Pfdn5, Prefoldin subunit 5 in Mus musculus (entries 1 to 162 of 325)

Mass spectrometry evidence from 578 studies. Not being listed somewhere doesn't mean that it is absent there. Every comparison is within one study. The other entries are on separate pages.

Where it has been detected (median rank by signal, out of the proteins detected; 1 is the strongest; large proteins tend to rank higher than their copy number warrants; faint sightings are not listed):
mini-oocytes | #280 of 6000 (1 study)
full-grown oocytes | #280 of 3200 (2 studies, 240 to 320)
E0771 cells | #490 of 6000 (1 study)
iKras PDAC cells | #480 of 5100 (1 study)
oocytes and preimplantation embryos | #380 of 2600 (1 study)
small cell lung cancer cells | #640 of 5700 (1 study)
spermatocytes | #810 of 7000 (1 study)
neocortex | #770 of 5100 (1 study)
C2C12 myoblasts | #450 of 1700 (1 study)
pluripotent stem cells | #920 of 7000 (1 study)
lung fibroblasts | #930 of 7100 (1 study)
neuroblastoma tumor | #1000 of 8200 (2 studies, 860 to 1200)
embryonic cerebral cortex | #880 of 6200 (2 studies, 720 to 1000)
1-cell embryo | #530 of 2000 (2 studies, 330 to 730)
metaphase II oocytes | #490 of 1600 (1 study)
renal proximal tubule cells | #560 of 2000 (1 study)
2-cell embryo | #560 of 1800 (2 studies, 350 to 760)
calvarial osteoblasts | #910 of 4800 (1 study)
Renca cells | #410 of 920 (1 study)
blood progenitor cells | #1200 of 8300 (1 study)
Hepa 1-6 cells | #1100 of 6100 (2 studies, 780 to 1300)
muscle-tendon junction | #800 of 3400 (1 study)
morula | #780 of 3300 (3 studies, 730 to 3600)
embryo | #1000 of 5400 (2 studies, 810 to 1200)
Hoxb8 progenitor cells | #970 of 4800 (1 study)
neural progenitor cells | #970 of 4600 (2 studies, 940 to 1000)
Pfa1 cells | #920 of 4100 (1 study)
retinal progenitor cells | #1000 of 4700 (1 study)
γδT17 cells | #1200 of 6100 (1 study)
pancreatic cancer cells | #1300 of 7100 (1 study)
cortical neurons | #1100 of 5200 (8 studies, middle half 970 to 1400)
KPK cells | #910 of 3700 (1 study)
somites | #1300 of 7500 (1 study)
8-cell embryo | #760 of 2400 (3 studies, 330 to 3400)
Hoxb8-derived macrophages | #1100 of 5100 (2 studies, 1000 to 1200)
preCFU-E bone marrow progenitors | #1000 of 4400 (1 study)
hematopoietic progenitor cells | #1300 of 6600 (1 study)
LM3 cells | #1200 of 5800 (1 study)
skin fibroblasts | #1200 of 5400 (1 study)
anterior presomitic mesoderm | #1400 of 7500 (1 study)
TtT/GF cells | #700 of 2000 (1 study)
GT1-7 cells | #970 of 3700 (1 study)
CD8+ T cells | #1300 of 6600 (13 studies, middle half 960 to 1500)
mammary tumor cells | #860 of 2700 (1 study)
head | #1300 of 5800 (1 study)
prefrontal cortex | #1300 of 6200 (3 studies, 1300 to 1500)
embryonic stem cells | #1200 of 4900 (26 studies, middle half 840 to 1600)
cultured hippocampal neurons | #1100 of 4400 (1 study)
B16-F10 cells | #1500 of 7400 (1 study)
embryo head | #1500 of 7400 (1 study)
hepatoma cells | #1600 of 8600 (1 study)
MutuDC cells | #1400 of 6400 (1 study)
olfactory bulb | #1200 of 4800 (2 studies, 1100 to 1300)
intestine | #1400 of 6000 (4 studies, 700 to 2100)
posterior presomitic mesoderm | #1500 of 7400 (1 study)
Ba/F3 cells | #1300 of 4900 (3 studies, 1200 to 2000)
activated T cells | #860 of 2300 (1 study)
pancreatic islets | #1400 of 5700 (4 studies, 1100 to 2000)
mast cells | #1500 of 6600 (1 study)
neural stem cells | #1200 of 4000 (3 studies, 530 to 2000)
skin | #1400 of 5400 (2 studies)
cardiac outflow tract | #1500 of 6200 (1 study)
oocytes | #860 of 2000 (6 studies, 530 to 2200)
BMA3.1A7 cells | #1400 of 5500 (1 study)
BV-2 cells | #1300 of 4300 (4 studies, 1100 to 2000)
RIL-175 cells | #840 of 1900 (1 study)
AML12 cells | #1200 of 4100 (3 studies, 840 to 1500)
astrocytes | #1600 of 6800 (2 studies, 1500 to 1700)
kidney tubules | #1500 of 6100 (2 studies, 1400 to 1600)
frontal cortex | #1400 of 5400 (2 studies, 1300 to 1500)
cortical cultures | #1300 of 4200 (1 study)
fetal liver HSPCs | #1200 of 3800 (1 study)
granulosa cells | #1100 of 3200 (1 study)
gastruloids | #1400 of 5000 (1 study)
cytotoxic T cells | #1600 of 6600 (5 studies, 1600 to 2600)
lens | #1100 of 3100 (2 studies, 800 to 1400)
aorta | #1300 of 4200 (2 studies, 1200 to 1400)
MII oocytes | #1200 of 3800 (4 studies, 290 to 2900)
blastocyst | #1300 of 4200 (3 studies, 700 to 2400)
NCU10K cells | #1200 of 3600 (1 study)
peritoneal macrophages | #1700 of 6800 (1 study)
cortical cultures (Mus musculus with Human alphaherpesvirus 1) | #1300 of 4100 (1 study)
spermatogonia | #1600 of 5900 (2 studies, 1400 to 1800)
peripheral nerve | #1100 of 2900 (1 study)
LSK hematopoietic stem and progenitor cells | #820 of 1500 (1 study)
soleus muscle | #1200 of 3500 (4 studies, 990 to 1800)
4-cell embryo | #960 of 2000 (3 studies, 310 to 3200)
preMegE bone marrow progenitors | #1400 of 4200 (1 study)
cortical projection neurons | #810 of 1400 (1 study)
bone marrow | #1700 of 6200 (3 studies, 1600 to 4000)
Pfa1 embryonic fibroblasts | #1100 of 2800 (1 study)
B16 cells | #1600 of 5600 (1 study)
pancreatic epithelial cells | #1600 of 5400 (1 study)
spleen | #1800 of 6800 (10 studies, middle half 1600 to 2500)
ventral tegmental area | #1200 of 3200 (1 study)
spinal cord neural stem cells | #1600 of 5400 (1 study)
CD4+ T cells | #1800 of 6600 (8 studies, middle half 1300 to 2900)
hypothalamus | #1600 of 5100 (8 studies, middle half 910 to 2700)
cochlea | #850 of 1500 (1 study)
striatum | #1700 of 6100 (6 studies, 1100 to 3600)
ovary | #1800 of 6900 (2 studies, 1100 to 2600)
embryonic fibroblasts | #1500 of 4700 (23 studies, middle half 1200 to 1800)
gastrocnemius muscle | #1500 of 4700 (2 studies, 1200 to 1900)
T cells | #1600 of 5100 (4 studies, 1100 to 2800)
prostate | #1300 of 3100 (2 studies, 1200 to 1300)
pancreatic cancer organoids | #1600 of 5100 (1 study)
back skin | #1400 of 3600 (1 study)
RAW264.7 cells (Mus musculus with Streptococcus suis) | #1200 of 2800 (1 study)
macrophages | #1700 of 5500 (2 studies, 1600 to 1800)
skeletal muscle | #1400 of 3700 (12 studies, middle half 1100 to 1500)
rectus femoris muscle | #1200 of 2700 (1 study)
round spermatids | #1900 of 6100 (2 studies, 1600 to 2100)
stomach | #2100 of 7700 (3 studies, 1600 to 3200)
AML cells | #1800 of 5600 (1 study)
fibroblasts | #1900 of 6400 (2 studies, 1400 to 2500)
liver-recruited macrophages | #1600 of 4600 (1 study)
cerebellum | #1900 of 6000 (7 studies, 1500 to 3400)
NIH-3T3 cells | #1600 of 4300 (7 studies, 580 to 1900)
pre-B cells | #1300 of 3000 (2 studies, 490 to 2200)
cortical neurons (Mus musculus with West Nile virus) | #1700 of 4800 (1 study)
tendon | #1500 of 3600 (1 study)
pericytes | #1700 of 5000 (1 study)
activated B cells | #2200 of 7800 (2 studies, 2000 to 2300)
bone marrow-derived dendritic cells (Mus musculus with Murine coronavirus) | #1300 of 2600 (1 study)
intestinal crypts | #1600 of 4100 (1 study)
lens fiber cells | #1200 of 2300 (1 study)
CT26 cells | #1200 of 2100 (1 study)
reticulocytes | #1100 of 2000 (1 study)
Hoxb8-derived neutrophils | #1600 of 3900 (1 study)
colon | #2200 of 7500 (5 studies, 1800 to 2800)
hippocampus | #1700 of 4500 (33 studies, middle half 1500 to 2400)
forepaw | #1500 of 3500 (1 study)
brain | #1800 of 5000 (41 studies, middle half 1500 to 2200)
spinal cord | #1500 of 3400 (4 studies, 1300 to 4700)
bEnd.3 cells | #1900 of 5300 (2 studies, 1700 to 2100)
kidney medullary cells | #1700 of 4200 (1 study)
LLC cells | #1900 of 5500 (1 study)
mixed forebrain culture | #1500 of 3300 (1 study)
heart left ventricle | #1700 of 4200 (3 studies, 1300 to 2800)
muscle | #1600 of 3500 (2 studies, 1100 to 2000)
bone marrow-derived macrophages | #2000 of 5600 (10 studies, middle half 1600 to 2300)
KP-1 cells | #1600 of 3600 (1 study)
bone marrow pro/pre-B cells | #1700 of 4200 (1 study)
cortex | #1700 of 4200 (3 studies, 1600 to 2900)
small intestine | #2100 of 6000 (2 studies, 1500 to 2600)
blood plasma | #1300 of 2400 (1 study)
Neuro-2a cells | #2200 of 6900 (3 studies, 960 to 4200)
immortalized macrophages | #1900 of 4900 (1 study)
cerebral cortex | #2200 of 6300 (11 studies, middle half 1600 to 2300)
thymus | #2400 of 7800 (3 studies, 1500 to 3200)
hippocampal neurons | #2400 of 7300 (2 studies, 1400 to 3300)
naive CD4+ T cells | #1500 of 3100 (1 study)
preosteoclasts | #2100 of 5600 (1 study)
heart | #1800 of 4100 (25 studies, middle half 1400 to 2000)
nucleus accumbens | #1100 of 1600 (1 study)
3T3-L1 adipocytes | #1500 of 3000 (1 study)
Th17 cells | #1900 of 4600 (2 studies, 1100 to 2700)
femur | #2200 of 6200 (1 study)
lung | #2100 of 5800 (17 studies, middle half 1600 to 2400)
gonadal white adipocytes | #2500 of 7600 (1 study)
bone marrow-derived dendritic cells | #1400 of 2600 (1 study)
C2C12 myotubes | #1700 of 3800 (3 studies, 1000 to 2600)